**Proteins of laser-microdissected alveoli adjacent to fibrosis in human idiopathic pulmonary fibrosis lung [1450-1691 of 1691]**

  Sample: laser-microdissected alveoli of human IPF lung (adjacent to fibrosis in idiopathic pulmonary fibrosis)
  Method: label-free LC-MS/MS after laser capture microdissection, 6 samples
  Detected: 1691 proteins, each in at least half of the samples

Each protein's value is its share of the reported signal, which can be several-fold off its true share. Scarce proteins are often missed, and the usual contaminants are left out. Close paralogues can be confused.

| gene | protein | amount (ppm) | seen in |
| --- | --- | --- | --- |
| ENDOD1 | Endonuclease domain-containing 1 protein | 46 | 5/6 |
| ALDH1B1 | Aldehyde dehydrogenase X, mitochondrial | 46 | 6/6 |
| EPB41L3 | Band 4.1-like protein 3 | 46 | 4/6 |
| SNTB1 | Beta-1-syntrophin | 46 | 6/6 |
| COPS5 | COP9 signalosome complex subunit 5 | 46 | 4/6 |
| LGALS7 | Galectin-7 | 45 | 6/6 |
| MICAL1 | [F-actin]-monooxygenase MICAL1 | 45 | 5/6 |
| AGA | N(4)-(beta-N-acetylglucosaminyl)-L-asparaginase | 45 | 3/6 |
| CNN1 | Calponin-1 | 45 | 6/6 |
| VAPB | Vesicle-associated membrane protein-associated protein B/C | 45 | 4/6 |
| STING1 | Stimulator of interferon genes protein | 45 | 3/6 |
| LUC7L3 | Luc7-like protein 3 | 45 | 4/6 |
| NDUFA10 | NADH dehydrogenase [ubiquinone] 1 alpha subcomplex subunit 10, mitochondrial | 45 | 4/6 |
| RANBP1 | Ran-specific GTPase-activating protein | 45 | 3/6 |
| CTSS | Cathepsin S | 44 | 4/6 |
| SUCLA2 | Succinate--CoA ligase [ADP-forming] subunit beta, mitochondrial | 44 | 5/6 |
| APOB | Apolipoprotein B-100 | 44 | 6/6 |
| PAXX | Protein PAXX | 44 | 4/6 |
| ARHGAP18 | Rho GTPase-activating protein 18 | 44 | 4/6 |
| LAMB1 | Laminin subunit beta-1 | 44 | 5/6 |
| SLC25A13 | Electrogenic aspartate/glutamate antiporter SLC25A13, mitochondrial | 43 | 4/6 |
| THY1 | Thy-1 membrane glycoprotein | 43 | 3/6 |
| MCCC2 | Methylcrotonoyl-CoA carboxylase beta chain, mitochondrial | 43 | 3/6 |
| EPB41 | Protein 4.1 | 43 | 5/6 |
| SORBS3 | Vinexin | 43 | 5/6 |
| RNF213 | E3 ubiquitin-protein ligase RNF213 | 43 | 6/6 |
| SLC2A1 | Solute carrier family 2, facilitated glucose transporter member 1 | 42 | 3/6 |
| UBR4 | E3 ubiquitin-protein ligase UBR4 | 42 | 6/6 |
| AP3B1 | AP-3 complex subunit beta-1 | 42 | 3/6 |
| PDIA5 | Protein disulfide-isomerase A5 | 42 | 3/6 |
| PFKP | ATP-dependent 6-phosphofructokinase, platelet type | 42 | 5/6 |
| GMPS | GMP synthase [glutamine-hydrolyzing] | 42 | 4/6 |
| ACACA | Acetyl-CoA carboxylase 1 | 41 | 4/6 |
| COPS6 | COP9 signalosome complex subunit 6 | 41 | 4/6 |
| MMP8 | Neutrophil collagenase | 41 | 3/6 |
| ORM1 | Alpha-1-acid glycoprotein 1 | 41 | 3/6 |
| EMC1 | ER membrane protein complex subunit 1 | 40 | 4/6 |
| ITGA2 | Integrin alpha-2 | 40 | 3/6 |
| GCN1 | Stalled ribosome sensor GCN1 | 40 | 4/6 |
| CPQ | Carboxypeptidase Q | 40 | 6/6 |
| PNPLA6 | Patatin-like phospholipase domain-containing protein 6 | 40 | 4/6 |
| HAGH | Hydroxyacylglutathione hydrolase, mitochondrial | 40 | 3/6 |
| ITGAX | Integrin alpha-X | 40 | 5/6 |
| AHSG | Alpha-2-HS-glycoprotein | 40 | 4/6 |
| CAPS | Calcyphosin | 40 | 6/6 |
| DUSP23 | Dual specificity protein phosphatase 23 | 40 | 5/6 |
| DNAJA1 | DnaJ homolog subfamily A member 1 | 39 | 3/6 |
| HUWE1 | E3 ubiquitin-protein ligase HUWE1 | 39 | 5/6 |
| ARAP1 | Arf-GAP with Rho-GAP domain, ANK repeat and PH domain-containing protein 1 | 39 | 5/6 |
| ERMP1 | Endoplasmic reticulum metallopeptidase 1 | 39 | 4/6 |
| ACAT2 | Acetyl-CoA acetyltransferase, cytosolic | 39 | 4/6 |
| SPON1 | Spondin-1 | 39 | 6/6 |
| NIT1 | Deaminated glutathione amidase | 39 | 3/6 |
| IARS2 | Isoleucine--tRNA ligase, mitochondrial | 39 | 4/6 |
| MACROH2A2 | Core histone macro-H2A.2 | 39 | 3/6 |
| COL15A1 | Collagen alpha-1(XV) chain | 38 | 3/6 |
| PUF60 | Poly(U)-binding-splicing factor PUF60 | 38 | 3/6 |
| PRODH | Proline dehydrogenase 1, mitochondrial | 38 | 5/6 |
| CRYL1 | Lambda-crystallin homolog | 38 | 4/6 |
| GPS1 | COP9 signalosome complex subunit 1 | 38 | 3/6 |
| DYNC1LI2 | Cytoplasmic dynein 1 light intermediate chain 2 | 38 | 4/6 |
| PMM2 | Phosphomannomutase 2 | 38 | 4/6 |
| LPCAT2 | Lysophosphatidylcholine acyltransferase 2 | 38 | 3/6 |
| DNPH1 | 5-hydroxymethyl-dUMP N-hydrolase | 38 | 3/6 |
| SMC3 | Structural maintenance of chromosomes protein 3 | 38 | 5/6 |
| IFI16 | Gamma-interferon-inducible protein 16 | 37 | 5/6 |
| ACTL6A | Actin-like protein 6A | 37 | 3/6 |
| PARP1 | Poly [ADP-ribose] polymerase 1 | 37 | 4/6 |
| ALDH5A1 | Succinate-semialdehyde dehydrogenase, mitochondrial | 37 | 3/6 |
| UBE2L3/UBE2L5 | Ubiquitin-conjugating enzyme E2 L3 | 37 | 3/6 |
| QSOX1 | Sulfhydryl oxidase 1 | 37 | 4/6 |
| ATP11A | Phospholipid-transporting ATPase IH | 37 | 4/6 |
| PRPF19 | Pre-mRNA-processing factor 19 | 37 | 3/6 |
| BPNT1 | 3'(2'),5'-bisphosphate nucleotidase 1 | 37 | 4/6 |
| GARS1 | Glycine--tRNA ligase | 36 | 4/6 |
| TOR1AIP1 | Torsin-1A-interacting protein 1 | 36 | 3/6 |
| RPA1 | Replication protein A 70 kDa DNA-binding subunit | 36 | 3/6 |
| SCAMP2 | Secretory carrier-associated membrane protein 2 | 36 | 3/6 |
| LRBA | Lipopolysaccharide-responsive and beige-like anchor protein | 36 | 3/6 |
| SSH3 | Protein phosphatase Slingshot homolog 3 | 36 | 5/6 |
| EPS15 | Epidermal growth factor receptor substrate 15 | 36 | 4/6 |
| KLC1 | Kinesin light chain 1 | 35 | 3/6 |
| AGT | Angiotensinogen | 35 | 3/6 |
| SUPT16H | FACT complex subunit SPT16 | 35 | 4/6 |
| TKFC | Triokinase/FMN cyclase | 35 | 4/6 |
| ITPR3 | Inositol 1,4,5-trisphosphate-gated calcium channel ITPR3 | 35 | 4/6 |
| APOBR | Apolipoprotein B receptor | 35 | 4/6 |
| SF3B6 | Splicing factor 3B subunit 6 | 35 | 3/6 |
| CCDC47 | PAT complex subunit CCDC47 | 35 | 4/6 |
| BACC1 | BPTF-associated chromatin complex component 1 | 35 | 4/6 |
| DOCK2 | Dedicator of cytokinesis protein 2 | 35 | 4/6 |
| EIF2S2 | Eukaryotic translation initiation factor 2 subunit 2 | 35 | 3/6 |
| MYG1 | MYG1 exonuclease | 35 | 3/6 |
| CA3 | Carbonic anhydrase 3 | 35 | 6/6 |
| TNS3 | Tensin-3 | 34 | 4/6 |
| BCAT2 | Branched-chain-amino-acid aminotransferase, mitochondrial | 34 | 3/6 |
| PITHD1 | PITH domain-containing protein 1 | 34 | 4/6 |
| PLGRKT | Plasminogen receptor (KT) | 34 | 3/6 |
| NEK7/NEK6 | Serine/threonine-protein kinase Nek7 | 34 | 4/6 |
| RAB1A | Ras-related protein Rab-1A | 34 | 3/6 |
| CAMK2D | Calcium/calmodulin-dependent protein kinase type II subunit delta | 34 | 3/6 |
| ANKFY1 | Rabankyrin-5 | 34 | 4/6 |
| MCAM | Cell surface glycoprotein MUC18 | 33 | 4/6 |
| GGCT | Gamma-glutamylcyclotransferase | 33 | 4/6 |
| ARF6 | ADP-ribosylation factor 6 | 33 | 3/6 |
| FHOD1 | FH1/FH2 domain-containing protein 1 | 33 | 6/6 |
| CPA3 | Mast cell carboxypeptidase A | 33 | 6/6 |
| AQP4 | Aquaporin-4 | 33 | 3/6 |
| OAS3 | 2'-5'-oligoadenylate synthase 3 | 32 | 3/6 |
| TM9SF3 | Transmembrane 9 superfamily member 3 | 32 | 3/6 |
| HEBP2 | Heme-binding protein 2 | 32 | 4/6 |
| IFIT1 | Antiviral innate immune response effector IFIT1 | 32 | 3/6 |
| DTYMK | Thymidylate kinase | 32 | 4/6 |
| COMMD2 | COMM domain-containing protein 2 | 32 | 3/6 |
| BAG3 | BAG family molecular chaperone regulator 3 | 31 | 3/6 |
| PPP1CB | Serine/threonine-protein phosphatase PP1-beta catalytic subunit | 31 | 3/6 |
| WDR13 | WD repeat-containing protein 13 | 31 | 5/6 |
| ACSS2 | Acetyl-coenzyme A synthetase, cytoplasmic | 31 | 3/6 |
| AEBP1 | Adipocyte enhancer-binding protein 1 | 31 | 6/6 |
| PTMA | Prothymosin alpha | 31 | 3/6 |
| PTPN23 | Tyrosine-protein phosphatase non-receptor type 23 | 31 | 4/6 |
| PAFAH1B1 | Platelet-activating factor acetylhydrolase IB subunit beta | 31 | 3/6 |
| BASP1 | Brain acid soluble protein 1 | 30 | 3/6 |
| OAS2 | 2'-5'-oligoadenylate synthase 2 | 30 | 5/6 |
| CPSF6 | Cleavage and polyadenylation specificity factor subunit 6 | 30 | 3/6 |
| SRSF11 | Serine/arginine-rich splicing factor 11 | 30 | 3/6 |
| UFC1 | Ubiquitin-fold modifier-conjugating enzyme 1 | 30 | 3/6 |
| SLFN5 | Schlafen family member 5 | 30 | 4/6 |
| RPRD1B | Regulation of nuclear pre-mRNA domain-containing protein 1B | 30 | 3/6 |
| SORD | Sorbitol dehydrogenase | 30 | 3/6 |
| SNX9 | Sorting nexin-9 | 30 | 3/6 |
| CDH13 | Cadherin-13 | 30 | 4/6 |
| LAMB3 | Laminin subunit beta-3 | 29 | 6/6 |
| TJP2 | Tight junction protein 2 | 29 | 4/6 |
| GART | Trifunctional purine biosynthetic protein adenosine-3 | 29 | 3/6 |
| ALDH3B1 | Aldehyde dehydrogenase family 3 member B1 | 29 | 3/6 |
| COLEC12 | Collectin-12 | 28 | 4/6 |
| EMC2 | ER membrane protein complex subunit 2 | 28 | 3/6 |
| EDF1 | Endothelial differentiation-related factor 1 | 28 | 3/6 |
| LUC7L2 | Putative RNA-binding protein Luc7-like 2 | 28 | 4/6 |
| HIBADH | 3-hydroxyisobutyrate dehydrogenase, mitochondrial | 28 | 3/6 |
| DDX42 | ATP-dependent RNA helicase DDX42 | 28 | 4/6 |
| FNTA | Protein farnesyltransferase/geranylgeranyltransferase type-1 subunit alpha | 27 | 4/6 |
| CHD4 | Chromodomain-helicase-DNA-binding protein 4 | 27 | 3/6 |
| MBNL1 | Muscleblind-like protein 1 | 27 | 3/6 |
| S100A14 | Protein S100-A14 | 27 | 6/6 |
| TOMM70 | Mitochondrial import receptor subunit TOM70 | 27 | 4/6 |
| MPRIP | Myosin phosphatase Rho-interacting protein | 27 | 3/6 |
| LLGL2 | LLGL scribble cell polarity complex component 2 | 27 | 3/6 |
| ITGA2B | Integrin alpha-IIb | 27 | 4/6 |
| VPS16 | Vacuolar protein sorting-associated protein 16 homolog | 27 | 4/6 |
| LIMA1 | LIM domain and actin-binding protein 1 | 27 | 3/6 |
| OCIAD1 | OCIA domain-containing protein 1 | 27 | 3/6 |
| CRTAP | Cartilage-associated protein | 26 | 5/6 |
| GNS | N-acetylglucosamine-6-sulfatase | 26 | 3/6 |
| CPM | Carboxypeptidase M | 26 | 3/6 |
| RBM8A | RNA-binding protein 8A | 26 | 3/6 |
| PNN | Pinin | 26 | 3/6 |
| ADAM10 | Disintegrin and metalloproteinase domain-containing protein 10 | 26 | 3/6 |
| C5 | Complement C5 | 25 | 3/6 |
| TOP2B | DNA topoisomerase 2-beta | 25 | 4/6 |
| CBX3 | Chromobox protein homolog 3 | 25 | 3/6 |
| RAD50 | DNA repair protein RAD50 | 25 | 3/6 |
| CSDE1 | Cold shock domain-containing protein E1 | 25 | 4/6 |
| CSPG4 | Chondroitin sulfate proteoglycan 4 | 25 | 3/6 |
| EIF1AX/EIF1AY | Eukaryotic translation initiation factor 1A, X-chromosomal | 25 | 3/6 |
| PLXDC2 | Plexin domain-containing protein 2 | 25 | 3/6 |
| PCCB | Propionyl-CoA carboxylase beta chain, mitochondrial | 25 | 4/6 |
| ATP13A1 | Endoplasmic reticulum transmembrane helix translocase | 25 | 3/6 |
| PARP4 | Protein mono-ADP-ribosyltransferase PARP4 | 24 | 4/6 |
| HSD17B8 | (3R)-3-hydroxyacyl-CoA dehydrogenase | 24 | 3/6 |
| NOP56 | Nucleolar protein 56 | 24 | 4/6 |
| COPS2 | COP9 signalosome complex subunit 2 | 24 | 4/6 |
| RPS27 | Small ribosomal subunit protein eS27 | 23 | 3/6 |
| CNOT1 | CCR4-NOT transcription complex subunit 1 | 23 | 3/6 |
| LRRFIP1 | Leucine-rich repeat flightless-interacting protein 1 | 23 | 3/6 |
| UBA7 | Ubiquitin-like modifier-activating enzyme 7 | 23 | 3/6 |
| METAP2 | Methionine aminopeptidase 2 | 23 | 3/6 |
| SCCPDH | Saccharopine dehydrogenase-like oxidoreductase | 23 | 3/6 |
| NEK9 | Serine/threonine-protein kinase Nek9 | 23 | 3/6 |
| LMOD1 | Leiomodin-1 | 22 | 5/6 |
| IRF2BP2 | Interferon regulatory factor 2-binding protein 2 | 22 | 3/6 |
| DIAPH1 | Protein diaphanous homolog 1 | 22 | 3/6 |
| IBA57 | Iron-sulfur cluster assembly factor IBA57, mitochondrial | 22 | 3/6 |
| EIF1/EIF1B | Eukaryotic translation initiation factor 1 | 22 | 3/6 |
| TRIOBP | TRIO and F-actin-binding protein | 22 | 3/6 |
| WASHC5 | WASH complex subunit 5 | 22 | 3/6 |
| CUL3 | Cullin-3 | 22 | 4/6 |
| GSDMD | Gasdermin-D | 22 | 3/6 |
| LACTB | Serine beta-lactamase-like protein LACTB, mitochondrial | 22 | 3/6 |
| VPS26B | Vacuolar protein sorting-associated protein 26B | 21 | 3/6 |
| EFEMP2 | EGF-containing fibulin-like extracellular matrix protein 2 | 21 | 3/6 |
| LAMC2 | Laminin subunit gamma-2 | 21 | 3/6 |
| OLFML1 | Olfactomedin-like protein 1 | 21 | 3/6 |
| HOOK3 | Protein Hook homolog 3 | 21 | 3/6 |
| NUP93 | Nuclear pore complex protein Nup93 | 21 | 3/6 |
| DNAJB2/DNAJB8/DNAJB6 | DnaJ homolog subfamily B member 2 | 21 | 3/6 |
| FAF2 | FAS-associated factor 2 | 20 | 3/6 |
| KGD4 | Alpha-ketoglutarate dehydrogenase component 4 | 20 | 3/6 |
| IDH3B | Isocitrate dehydrogenase [NAD] subunit beta, mitochondrial | 20 | 3/6 |
| NAXD | ATP-dependent (S)-NAD(P)H-hydrate dehydratase | 20 | 3/6 |
| PLXNB2 | Plexin-B2 | 20 | 3/6 |
| SRM | Spermidine synthase | 20 | 3/6 |
| CSRP2 | Cysteine and glycine-rich protein 2 | 20 | 3/6 |
| IGHG3 | Immunoglobulin heavy constant gamma 3 | 20 | 3/6 |
| PHGDH | D-3-phosphoglycerate dehydrogenase | 20 | 3/6 |
| ANP32E | Acidic leucine-rich nuclear phosphoprotein 32 family member E | 19 | 3/6 |
| MGP | Matrix Gla protein | 19 | 3/6 |
| CYP51A1 | Lanosterol 14-alpha demethylase | 19 | 3/6 |
| UBAP2L | Ubiquitin-associated protein 2-like | 19 | 3/6 |
| TBL2 | Transducin beta-like protein 2 | 19 | 3/6 |
| ACSS1 | Acetyl-coenzyme A synthetase 2-like, mitochondrial | 19 | 3/6 |
| STS | Steryl-sulfatase | 19 | 3/6 |
| ROCK1 | Rho-associated protein kinase 1 | 19 | 3/6 |
| RABGGTA | Geranylgeranyl transferase type-2 subunit alpha | 18 | 3/6 |
| PSMF1 | Proteasome inhibitor PI31 subunit | 18 | 3/6 |
| SORT1 | Sortilin | 18 | 3/6 |
| ABCE1 | ATP-binding cassette sub-family E member 1 | 18 | 3/6 |
| NCF1B/NCF1/NCF1C | Putative neutrophil cytosol factor 1B | 18 | 3/6 |
| PPCS | Phosphopantothenate--cysteine ligase | 18 | 3/6 |
| ABHD11 | sn-1-specific diacylglycerol lipase ABHD11 | 18 | 3/6 |
| DYNC1LI1 | Cytoplasmic dynein 1 light intermediate chain 1 | 18 | 3/6 |
| CKAP5 | Cytoskeleton-associated protein 5 | 18 | 3/6 |
| HCK | Tyrosine-protein kinase HCK | 18 | 4/6 |
| UFSP2 | Ufm1-specific protease 2 | 17 | 3/6 |
| LRRK2 | Leucine-rich repeat serine/threonine-protein kinase 2 | 17 | 3/6 |
| ABCF1 | ATP-binding cassette sub-family F member 1 | 17 | 3/6 |
| AAMDC | Mth938 domain-containing protein | 17 | 3/6 |
| DCTN4 | Dynactin subunit 4 | 16 | 3/6 |
| SERPINB8 | Serpin B8 | 16 | 3/6 |
| CBFB | Core-binding factor subunit beta | 16 | 3/6 |
| PTGIS | Prostacyclin synthase | 16 | 3/6 |
| U2SURP | U2 snRNP-associated SURP motif-containing protein | 16 | 3/6 |
| POLR2A | DNA-directed RNA polymerase II subunit RPB1 | 16 | 3/6 |
| POF1B | Protein POF1B | 15 | 6/6 |
| AKAP13 | A-kinase anchor protein 13 | 15 | 3/6 |
| SGCD | Delta-sarcoglycan | 15 | 3/6 |
| SNAPIN | SNARE-associated protein Snapin | 15 | 3/6 |
| XRN2 | 5'-3' exoribonuclease 2 | 14 | 3/6 |
| DDX21 | Nucleolar RNA helicase 2 | 12 | 3/6 |
| MFSD10 | Major facilitator superfamily domain-containing protein 10 | 12 | 3/6 |
| GSDMA | Gasdermin-A | 4.6 | 4/6 |